CELE_Y57G11B.5, DUF19 domain-containing protein, Caenorhabditis elegans

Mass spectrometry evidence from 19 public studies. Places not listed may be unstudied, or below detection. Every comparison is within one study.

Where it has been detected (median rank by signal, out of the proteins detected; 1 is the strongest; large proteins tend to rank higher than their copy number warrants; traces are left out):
- whole body — #960 of 5100 (5 studies, 590 to 2200)
- whole organism — #880 of 3800 (7 studies, 260 to 2800)
- whole animal — #1200 of 4700 (4 studies, 490 to 2000)
- young adult — #1600 of 5400 (1 study)
- adult worm — #1300 of 2100 (1 study)

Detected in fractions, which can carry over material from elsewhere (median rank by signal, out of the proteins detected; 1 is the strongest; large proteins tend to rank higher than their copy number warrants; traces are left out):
- whole-animal lysate, soluble fraction — #1100 of 4000 (1 study)

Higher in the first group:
- single whole adult Caenorhabditis elegans worms; adult day 10 vs adult day 1: 12x (n=10)
- single whole adult Caenorhabditis elegans worms; adult day 5 vs adult day 1: 8.2x (n=11)
- whole adult C. elegans worms; day 5 vs day 1 of adulthood, wild type: 2.4x (n=4)
- whole adult C. elegans worms; day 15 vs day 1 of adulthood, wild type: 4.4x (n=4)
- whole adult Caenorhabditis elegans worms fed E. coli HT115; tif-1A RNAi vs control RNAi at adult day 12: 1.8x (n=5)
- whole adult Caenorhabditis elegans worms fed E. coli HT115; adult day 12 vs adult day 2, both control RNAi: 14x (n=5)

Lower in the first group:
- single whole aged Caenorhabditis elegans worms; mobility class C vs mobility class A: 2x (n=10)
- single whole aged Caenorhabditis elegans worms; mobility class C vs mobility class B: 1.6x (n=10)
- whole 4-day-old adult Caenorhabditis elegans EG1285 unc-47p::GFP GABAergic reporter worms; 200 µg/mL silica nanoparticles vs water mock control: 1.8x (n=6)

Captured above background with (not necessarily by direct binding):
- GFP-Trap pull-downs from Caenorhabditis elegans; GCN-1 pull-down vs N2 control: 2.5x (n=3)